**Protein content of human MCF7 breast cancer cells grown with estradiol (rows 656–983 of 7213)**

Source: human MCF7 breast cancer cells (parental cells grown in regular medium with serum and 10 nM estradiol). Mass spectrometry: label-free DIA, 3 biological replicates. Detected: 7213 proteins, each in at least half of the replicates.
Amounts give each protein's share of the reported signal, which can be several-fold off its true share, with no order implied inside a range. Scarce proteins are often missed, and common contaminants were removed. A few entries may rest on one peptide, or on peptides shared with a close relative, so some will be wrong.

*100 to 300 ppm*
- A0A096LPI6 – Utp12 domain-containing protein
- A1BG – Alpha-1B-glycoprotein [P04217]
- ABCF1 – ATP-binding cassette sub-family F member 1 [Q8NE71]
- ABHD11 – sn-1-specific diacylglycerol lipase ABHD11 [Q8NFV4]
- ACAA2 – 3-ketoacyl-CoA thiolase, mitochondrial [P42765]
- ACAT1 – Acetyl-CoA acetyltransferase, mitochondrial [P24752]
- ACO2 – Aconitate hydratase, mitochondrial [Q99798]
- ACTN4 – Alpha-actinin-4 [O43707]
- ADAR – Double-stranded RNA-specific adenosine deaminase [P55265]
- AHCYL2 – Adenosylhomocysteinase 3 [Q96HN2]
- AIFM1 – Apoptosis-inducing factor 1, mitochondrial [O95831]
- ANP32A – Acidic leucine-rich nuclear phosphoprotein 32 family member A [P39687]
- AP1B1 – AP-1 complex subunit beta-1 [Q10567]
- AP1S1 – AP-1 complex subunit sigma-1A [P61966]
- AP2B1 – AP-2 complex subunit beta [P63010]
- AP2M1 – AP-2 complex subunit mu [Q96CW1]
- APEH – Acylamino-acid-releasing enzyme [P13798]
- APMAP – Adipocyte plasma membrane-associated protein [Q9HDC9]
- APOE – Apolipoprotein E [P02649]
- ARF5 – ADP-ribosylation factor 5 [P84085]
- ARF6 – ADP-ribosylation factor 6 [P62330]
- ARFGAP2 – ADP-ribosylation factor GTPase-activating protein 2 [Q8N6H7]
- ARL3 – ADP-ribosylation factor-like protein 3 [P36405]
- ARL6IP5 – PRA1 family protein 3 [O75915]
- ARPC1B – Actin-related protein 2/3 complex subunit 1B [O15143]
- ARPC2 – Actin-related protein 2/3 complex subunit 2 [O15144]
- ARPC3 – Actin-related protein 2/3 complex subunit 3 [O15145]
- ATP5MF-PTCD1 – ATP5MF-PTCD1 readthrough [G3V325]
- ATP5PB – ATP synthase peripheral stalk subunit b, mitochondrial [P24539]
- ATXN2L – Ataxin-2-like protein [Q8WWM7]
- BAG3 – BAG family molecular chaperone regulator 3 [O95817]
- BAX – Apoptosis regulator BAX [Q07812]
- BAZ1B – Tyrosine-protein kinase BAZ1B [Q9UIG0]
- BCLAF1 – Bcl-2-associated transcription factor 1 [Q9NYF8]
- BTF3 – Transcription factor BTF3 [P20290]
- BUB3 – Mitotic checkpoint protein BUB3 [O43684]
- BZW1 – eIF5-mimic protein 2 [Q7L1Q6]
- C10orf67 – Uncharacterized protein C10orf67, mitochondrial [Q8IYJ2]
- C11orf98 – Uncharacterized protein C11orf98 [E9PRG8]
- CACNG6 – Voltage-dependent calcium channel gamma-6 subunit [Q9BXT2]
- CASK – Peripheral plasma membrane protein CASK [O14936]
- CBR1 – Carbonyl reductase [NADPH] 1 [P16152]
- CCAR2 – Cell cycle and apoptosis regulator protein 2 [Q8N163]
- CCDC154 – Coiled-coil domain-containing protein 154 [A6NI56]
- CD47 – Leukocyte surface antigen CD47 [Q08722]
- CD9 – CD9 antigen [P21926]
- CDC20 – Cell division cycle protein 20 homolog [Q12834]
- CHCHD3 – MICOS complex subunit MIC19 [Q9NX63]
- CHD4 – Chromodomain-helicase-DNA-binding protein 4 [A0A2R8Y521]
- CHMP4B – Charged multivesicular body protein 4b [Q9H444]
- CISD2 – CDGSH iron-sulfur domain-containing protein 2 [Q8N5K1]
- CLUH – Clustered mitochondria protein homolog [A0A494C0R8]
- CNN2 – Calponin-2 [Q99439]
- COPG1 – Coatomer subunit gamma-1 [Q9Y678]
- COPZ1 – Coatomer subunit zeta-1 [P61923]
- COX7A2 – Cytochrome c oxidase subunit 7A2, mitochondrial [P14406]
- CPSF6 – Cleavage and polyadenylation specificity factor subunit 6 [Q16630]
- CPT1A – Carnitine O-palmitoyltransferase 1, liver isoform [P50416]
- CRIP2 – Cysteine-rich protein 2 [P52943]
- CRKL – Crk-like protein [P46109]
- CSTB – Cystatin-B [P04080]
- CSTF3 – Cleavage stimulation factor subunit 3 [Q12996]
- CTNNBL1 – Beta-catenin-like protein 1 [Q8WYA6]
- CTPS1 – CTP synthase 1 [P17812]
- DARS2 – Aspartate--tRNA ligase, mitochondrial [Q6PI48]
- DCAF7 – DDB1- and CUL4-associated factor 7 [P61962]
- DDX27 – Probable ATP-dependent RNA helicase DDX27 [Q96GQ7]
- DDX39A – ATP-dependent RNA helicase DDX39A [O00148]
- DDX42 – ATP-dependent RNA helicase DDX42 [Q86XP3]
- DDX46 – Probable ATP-dependent RNA helicase DDX46 [Q7L014]
- DEK – Protein DEK [P35659]
- DENR – Density-regulated protein [O43583]
- DERL1 – Derlin-1 [Q9BUN8]
- DGCR6L – Protein DGCR6L [Q9BY27]
- DHCR7 – 7-dehydrocholesterol reductase [Q9UBM7]
- DHX15 – ATP-dependent RNA helicase DHX15 [O43143]
- DIAPH1 – Protein diaphanous homolog 1 [O60610]
- DNAAF5 – Dynein axonemal assembly factor 5 [Q86Y56]
- DNAJA2 – DnaJ homolog subfamily A member 2 [O60884]
- DNAJC9 – DnaJ homolog subfamily C member 9 [Q8WXX5]
- DNM2 – Dynamin-2 [P50570]
- DNPEP – Aspartyl aminopeptidase [Q9ULA0]
- DPP3 – Dipeptidyl peptidase 3 [Q9NY33]
- DSP – Desmoplakin [P15924]
- DYNC1H1 – Cytoplasmic dynein 1 heavy chain 1 [Q14204]
- ECI1 – Enoyl-CoA delta isomerase 1, mitochondrial [P42126]
- EEF1E1 – Eukaryotic translation elongation factor 1 epsilon-1 [O43324]
- EIF1 – Eukaryotic translation initiation factor 1 [P41567]
- EIF1AX – Eukaryotic translation initiation factor 1A, X-chromosomal [P47813]
- EIF2A – Eukaryotic translation initiation factor 2A [Q9BY44]
- EIF3D – Eukaryotic translation initiation factor 3 subunit D [O15371]
- EIF3F – Eukaryotic translation initiation factor 3 subunit F [O00303]
- EIF3G – Eukaryotic translation initiation factor 3 subunit G [O75821]
- EIF3H – Eukaryotic translation initiation factor 3 subunit H [O15372]
- EIF3K – Eukaryotic translation initiation factor 3 subunit K [Q9UBQ5]
- EIF4E – Eukaryotic translation initiation factor 4E [P06730]
- EIF4G2 – Eukaryotic translation initiation factor 4 gamma 2 [P78344]
- EIF5B – Eukaryotic translation initiation factor 5B [O60841]
- EPRS1 – Bifunctional glutamate/proline--tRNA ligase [P07814]
- ERP44 – Endoplasmic reticulum resident protein 44 [Q9BS26]
- ESYT1 – Extended synaptotagmin-1 [Q9BSJ8]
- EZR – Ezrin [P15311]
- FARSA – Phenylalanine--tRNA ligase alpha subunit [Q9Y285]
- FARSB – Phenylalanine--tRNA ligase beta subunit [Q9NSD9]
- FBL – rRNA 2'-O-methyltransferase fibrillarin [P22087]
- FLNA – Filamin-A [P21333]
- GAA – Lysosomal alpha-glucosidase [P10253]
- GCN1 – Stalled ribosome sensor GCN1 [Q92616]
- GFPT1 – Glutamine--fructose-6-phosphate aminotransferase [isomerizing] 1 [Q06210]
- GNAI3 – Guanine nucleotide-binding protein G(i) subunit alpha-3 [P08754]
- GNB1 – Guanine nucleotide-binding protein G(I)/G(S)/G(T) subunit beta-1 [P62873]
- GNPNAT1 – Glucosamine 6-phosphate N-acetyltransferase [Q96EK6]
- GPD1L – Glycerol-3-phosphate dehydrogenase 1-like protein [Q8N335]
- GREB1 – Protein GREB1 [Q4ZG55]
- GRHPR – Glyoxylate reductase/hydroxypyruvate reductase [Q9UBQ7]
- GSR – Glutathione reductase, mitochondrial [P00390]
- GYG1 – Glycogenin-1 [P46976]
- H1-3 – Histone H1.3 [P16402]
- HAT1 – Histone acetyltransferase type B catalytic subunit [O14929]
- HEATR6 – HEAT repeat-containing protein 6 [Q6AI08]
- HMOX2 – Heme oxygenase 2 [P30519]
- HNRNPA0 – Heterogeneous nuclear ribonucleoprotein A0 [Q13151]
- HNRNPH3 – Heterogeneous nuclear ribonucleoprotein H3 [P31942]
- HNRNPR – Heterogeneous nuclear ribonucleoprotein R [O43390]
- HP1BP3 – Heterochromatin protein 1-binding protein 3 [Q5SSJ5]
- HSD17B4 – Peroxisomal multifunctional enzyme type 2 [P51659]
- HSP90AB3P – Putative heat shock protein HSP 90-beta-3 [Q58FF7]
- HSPA4L – Heat shock 70 kDa protein 4L [O95757]
- HUWE1 – E3 ubiquitin-protein ligase HUWE1 [Q7Z6Z7]
- IARS1 – Isoleucine--tRNA ligase, cytoplasmic [P41252]
- IMMT – MICOS complex subunit MIC60 [Q16891]
- IPO4 – Importin-4 [Q8TEX9]
- IPO5 – Importin-5 [O00410]
- IPO7 – Importin-7 [O95373]
- IQGAP1 – Ras GTPase-activating-like protein IQGAP1 [P46940]
- ISG15 – Ubiquitin-like protein ISG15 [P05161]
- ITPK1 – Inositol-tetrakisphosphate 1-kinase [Q13572]
- JPT1 – Jupiter microtubule associated homolog 1 [Q9UK76]
- KIDINS220 – Kinase D-interacting substrate of 220 kDa [Q9ULH0]
- KPNA6 – Importin subunit alpha-7 [O60684]
- KYNU – Kynureninase [Q16719]
- LAD1 – Ladinin-1 [O00515]
- LAMB1 – Laminin subunit beta-1 [P07942]
- LARP1 – La-related protein 1 [Q6PKG0]
- LARS1 – Leucine--tRNA ligase, cytoplasmic [Q9P2J5]
- LASP1 – LIM and SH3 domain protein 1 [Q14847]
- LGALS3BP – Galectin-3-binding protein [Q08380]
- LRRC47 – Leucine-rich repeat-containing protein 47 [Q8N1G4]
- LSM4 – U6 snRNA-associated Sm-like protein LSm4 [Q9Y4Z0]
- LUC7L2 – Putative RNA-binding protein Luc7-like 2 [Q9Y383]
- LYPLA1 – Acyl-protein thioesterase 1 [O75608]
- MACROD1 – ADP-ribose glycohydrolase MACROD1 [Q9BQ69]
- MAGOHB – Protein mago nashi homolog 2 [Q96A72]
- MANF – Mesencephalic astrocyte-derived neurotrophic factor [P55145]
- MARS1 – Methionine--tRNA ligase, cytoplasmic [P56192]
- MCCC2 – Methylcrotonoyl-CoA carboxylase beta chain, mitochondrial [Q9HCC0]
- MCM2 – DNA replication licensing factor MCM2 [P49736]
- MCM4 – DNA replication licensing factor MCM4 [P33991]
- MCM5 – DNA replication licensing factor MCM5 [P33992]
- MCM6 – DNA replication licensing factor MCM6 [Q14566]
- MCM7 – DNA replication licensing factor MCM7 [P33993]
- MCTS1 – Malignant T-cell-amplified sequence 1 [Q9ULC4]
- MOCS2 – Molybdopterin synthase catalytic subunit [O96007]
- MRM3 – rRNA methyltransferase 3, mitochondrial [Q9HC36]
- MRPS23 – Small ribosomal subunit protein mS23 [Q9Y3D9]
- MRPS31 – Small ribosomal subunit protein mS31 [Q92665]
- MRPS34 – Small ribosomal subunit protein mS34 [P82930]
- MRPS6 – Small ribosomal subunit protein bS6m [P82932]
- MTA2 – Metastasis-associated protein MTA2 [O94776]
- MTCH2 – Mitochondrial carrier homolog 2 [Q9Y6C9]
- MTDH – Protein LYRIC [Q86UE4]
- MYH9 – Myosin-9 [P35579]
- NAA15 – N-alpha-acetyltransferase 15, NatA auxiliary subunit [Q9BXJ9]
- NACA – Nascent polypeptide-associated complex subunit alpha, muscle-specific form [E9PAV3]
- NAMPT – Nicotinamide phosphoribosyltransferase [P43490]
- NDUFAF2 – NADH dehydrogenase [ubiquinone] 1 alpha subcomplex assembly factor 2 [Q8N183]
- NDUFB10 – NADH dehydrogenase [ubiquinone] 1 beta subcomplex subunit 10 [O96000]
- NDUFB11 – NADH dehydrogenase [ubiquinone] 1 beta subcomplex subunit 11, mitochondrial [Q9NX14]
- NIPSNAP1 – Protein NipSnap homolog 1 [Q9BPW8]
- NPEPPS – Puromycin-sensitive aminopeptidase [P55786]
- NQO1 – NAD(P)H dehydrogenase [quinone] 1 [P15559]
- OGDH – 2-oxoglutarate dehydrogenase complex component E1 [Q02218]
- OGFR – Opioid growth factor receptor [Q9NZT2]
- PABPC4 – Polyadenylate-binding protein 4 [Q13310]
- PAK2 – Serine/threonine-protein kinase PAK 2 [Q13177]
- PAPSS1 – Bifunctional 3'-phosphoadenosine 5'-phosphosulfate synthase 1 [O43252]
- PAXBP1 – PAX3- and PAX7-binding protein 1 [Q9Y5B6]
- PDAP1 – 28 kDa heat- and acid-stable phosphoprotein [Q13442]
- PDCD6 – Programmed cell death protein 6 [O75340]
- PDCD6IP – Programmed cell death 6-interacting protein [Q8WUM4]
- PDXK – Pyridoxal kinase [O00764]
- PFAS – Phosphoribosylformylglycinamidine synthase [O15067]
- PFDN2 – Prefoldin subunit 2 [Q9UHV9]
- PFKL – ATP-dependent 6-phosphofructokinase, liver type [P17858]
- PGAM5 – Serine/threonine-protein phosphatase PGAM5, mitochondrial [Q96HS1]
- PGP – Glycerol-3-phosphate phosphatase [A6NDG6]
- PGRMC2 – Membrane-associated progesterone receptor component 2 [O15173]
- PIP4K2C – Phosphatidylinositol 5-phosphate 4-kinase type-2 gamma [Q8TBX8]
- PKP3 – Plakophilin-3 [Q9Y446]
- PLEC – Plectin [Q15149]
- PLIN3 – Perilipin-3 [O60664]
- PLP2 – Proteolipid protein 2 [Q04941]
- PMPCB – Mitochondrial-processing peptidase subunit beta [O75439]
- PNN – Pinin [Q9H307]
- PNPO – Pyridoxine-5'-phosphate oxidase [Q9NVS9]
- PNPT1 – Polyribonucleotide nucleotidyltransferase 1, mitochondrial [Q8TCS8]
- POLA1 – DNA polymerase alpha catalytic subunit [P09884]
- POR – NADPH--cytochrome P450 reductase [P16435]
- PPAT – Amidophosphoribosyltransferase [Q06203]
- PPIAL4C – Peptidyl-prolyl cis-trans isomerase A-like 4C [A0A0B4J2A2]
- PPIF – Peptidyl-prolyl cis-trans isomerase F, mitochondrial [P30405]
- PPIH – Peptidyl-prolyl cis-trans isomerase H [O43447]
- PPP1CB – Serine/threonine-protein phosphatase PP1-beta catalytic subunit [P62140]
- PPP2R5D – Serine/threonine-protein phosphatase 2A 56 kDa regulatory subunit delta isoform [Q14738]
- PPP3CB – Serine/threonine-protein phosphatase 2B catalytic subunit beta isoform [P16298]
- PRKAR1A – cAMP-dependent protein kinase type I-alpha regulatory subunit [P10644]
- PRKDC – DNA-dependent protein kinase catalytic subunit [P78527]
- PRMT5 – Protein arginine N-methyltransferase 5 [O14744]
- PRPF19 – Pre-mRNA-processing factor 19 [Q9UMS4]
- PRPF6 – Pre-mRNA-processing factor 6 [O94906]
- PRXL2A – Peroxiredoxin-like 2A [Q9BRX8]
- PSMA5 – Proteasome subunit alpha type-5 [P28066]
- PSMB5 – Proteasome subunit beta type-5 [P28074]
- PSMC4 – 26S proteasome regulatory subunit 6B [P43686]
- PSMD1 – 26S proteasome non-ATPase regulatory subunit 1 [Q99460]
- PSMD6 – 26S proteasome non-ATPase regulatory subunit 6 [Q15008]
- PSMD7 – 26S proteasome non-ATPase regulatory subunit 7 [P51665]
- PSMD8 – 26S proteasome non-ATPase regulatory subunit 8 [P48556]
- PSME3 – Proteasome activator complex subunit 3 [P61289]
- PSMG1 – Proteasome assembly chaperone 1 [O95456]
- PTPN1 – Tyrosine-protein phosphatase non-receptor type 1 [P18031]
- PTRH2 – Peptidyl-tRNA hydrolase 2, mitochondrial [Q9Y3E5]
- PYCR1 – Pyrroline-5-carboxylate reductase 1, mitochondrial [P32322]
- RAB14 – Ras-related protein Rab-14 [P61106]
- RAB18 – Ras-related protein Rab-18 [Q9NP72]
- RAB43 – Ras-related protein Rab-43 [Q86YS6]
- RALB – Ras-related protein Ral-B [P11234]
- RANGAP1 – Ran GTPase-activating protein 1 [P46060]
- RAP1B – Ras-related protein Rap-1b [P61224]
- RBM28 – RNA-binding protein 28 [Q9NW13]
- RBM39 – RNA-binding protein 39 [Q14498]
- REPS1 – RalBP1-associated Eps domain-containing protein 1 [Q96D71]
- RNF114 – E3 ubiquitin-protein ligase RNF114 [Q9Y508]
- RNPEP – Aminopeptidase B [Q9H4A4]
- RNPS1 – RNA-binding protein with serine-rich domain 1 [Q15287]
- RPL37A – Large ribosomal subunit protein eL43 [P61513]
- RPN2 – Dolichyl-diphosphooligosaccharide--protein glycosyltransferase subunit 2 [P04844]
- RPS27 – Small ribosomal subunit protein eS27 [P42677]
- RRP12 – RRP12-like protein [Q5JTH9]
- RSU1 – Ras suppressor protein 1 [Q15404]
- S100A16 – Protein S100-A16 [Q96FQ6]
- SAE1 – SUMO-activating enzyme subunit 1 [Q9UBE0]
- SAP18 – Histone deacetylase complex subunit SAP18 [O00422]
- SAR1A – Small COPII coat GTPase SAR1A [Q9NR31]
- SCP2 – Sterol carrier protein 2 [P22307]
- SDHA – Succinate dehydrogenase [ubiquinone] flavoprotein subunit, mitochondrial [P31040]
- SEC13 – Protein SEC13 homolog [P55735]
- SEC22B – Vesicle-trafficking protein SEC22b [O75396]
- SEC23B – Protein transport protein Sec23B [Q15437]
- SEC31A – Protein transport protein Sec31A [O94979]
- SEPHS1 – Selenide, water dikinase 1 [P49903]
- SEPTIN11 – Septin-11 [Q9NVA2]
- SEPTIN7 – Septin-7 [Q16181]
- SF1 – Splicing factor 1 [Q15637]
- SF3A1 – Splicing factor 3A subunit 1 [Q15459]
- SF3B6 – Splicing factor 3B subunit 6 [Q9Y3B4]
- SFXN1 – Sideroflexin-1 [Q9H9B4]
- SLC25A1 – Tricarboxylate transport protein, mitochondrial [P53007]
- SLC2A1 – Solute carrier family 2, facilitated glucose transporter member 1 [P11166]
- SLC7A1 – High affinity cationic amino acid transporter 1 [P30825]
- SNRNP200 – U5 small nuclear ribonucleoprotein 200 kDa helicase [O75643]
- SNRPA – U1 small nuclear ribonucleoprotein A [P09012]
- SNRPA1 – U2 small nuclear ribonucleoprotein A' [P09661]
- SNRPGP15/SNRPG – Putative small nuclear ribonucleoprotein G-like protein 15 [A8MWD9]
- SNX12 – Sorting nexin-12 [Q9UMY4]
- SPR – Sepiapterin reductase [P35270]
- SRRM2 – Serine/arginine repetitive matrix protein 2 [Q9UQ35]
- SRRT – Serrate RNA effector molecule homolog [Q9BXP5]
- SRSF9 – Serine/arginine-rich splicing factor 9 [Q13242]
- SSR1 – Translocon-associated protein subunit alpha [P43307]
- SSR4 – Translocon-associated protein subunit delta [P51571]
- STAT1 – Signal transducer and activator of transcription 1-alpha/beta [P42224]
- STAU1 – Double-stranded RNA-binding protein Staufen homolog 1 [O95793]
- STOML2 – Stomatin-like protein 2, mitochondrial [Q9UJZ1]
- STT3A – Dolichyl-diphosphooligosaccharide--protein glycosyltransferase subunit STT3A [P46977]
- SUCLG1 – Succinate--CoA ligase [ADP/GDP-forming] subunit alpha, mitochondrial [P53597]
- SUGT1 – Protein SGT1 homolog [Q9Y2Z0]
- SYNGR2 – Synaptogyrin-2 [O43760]
- SYPL1 – Synaptophysin-like protein 1 [Q16563]
- TARDBP – TAR DNA-binding protein 43 [Q13148]
- TATDN1 – Deoxyribonuclease TATDN1 [Q6P1N9]
- TAX1BP3 – Tax1-binding protein 3 [O14907]
- TBCB – Tubulin-folding cofactor B [Q99426]
- TCEAL4 – Transcription elongation factor A protein-like 4 [Q96EI5]
- TFAM – Transcription factor A, mitochondrial [Q00059]
- THEM6 – Protein THEM6 [Q8WUY1]
- THRAP3 – Thyroid hormone receptor-associated protein 3 [Q9Y2W1]
- TIMM13 – Mitochondrial import inner membrane translocase subunit Tim13 [Q9Y5L4]
- TIMM50 – Mitochondrial import inner membrane translocase subunit TIM50 [Q3ZCQ8]
- TM9SF3 – Transmembrane 9 superfamily member 3 [Q9HD45]
- TMEM43 – Transmembrane protein 43 [Q9BTV4]
- TNPO1 – Transportin-1 [Q92973]
- TOMM22 – Mitochondrial import receptor subunit TOM22 homolog [Q9NS69]
- TOMM34 – Mitochondrial import receptor subunit TOM34 [Q15785]
- TPR – Nucleoprotein TPR [P12270]
- TRIM25 – E3 ubiquitin/ISG15 ligase TRIM25 [Q14258]
- TSN – Translin [Q15631]
- TTLL12 – Tubulin--tyrosine ligase-like protein 12 [Q14166]
- TXNDC17 – Thioredoxin domain-containing protein 17 [Q9BRA2]
- UBA2 – SUMO-activating enzyme subunit 2 [Q9UBT2]
- UBE2K – Ubiquitin-conjugating enzyme E2 K [P61086]
- UBE2T – Ubiquitin-conjugating enzyme E2 T [Q9NPD8]
- UBE2Z – Ubiquitin-conjugating enzyme E2 Z [Q9H832]
- UMPS – Uridine 5'-monophosphate synthase [P11172]
- UPF1 – Regulator of nonsense transcripts 1 [Q92900]
- UQCRB – Cytochrome b-c1 complex subunit 7 [P14927]
- UQCRC2 – Cytochrome b-c1 complex subunit 2, mitochondrial [P22695]
- USP14 – Ubiquitin carboxyl-terminal hydrolase 14 [P54578]
- VAPB – Vesicle-associated membrane protein-associated protein B/C [O95292]
- VARS1 – Valine--tRNA ligase [P26640]
- VBP1 – Prefoldin subunit 3 [P61758]
- VPS35 – Vacuolar protein sorting-associated protein 35 [Q96QK1]
- WARS1 – Tryptophan--tRNA ligase, cytoplasmic [P23381]
- WDR77 – Methylosome protein WDR77 [Q9BQA1]
- YARS1 – Tyrosine--tRNA ligase, cytoplasmic [P54577]
- YWHAH – 14-3-3 protein eta [Q04917]
- ZNF106 – Zinc finger protein 106 [Q9H2Y7]
- ZNF706 – Zinc finger protein 706 [Q9Y5V0]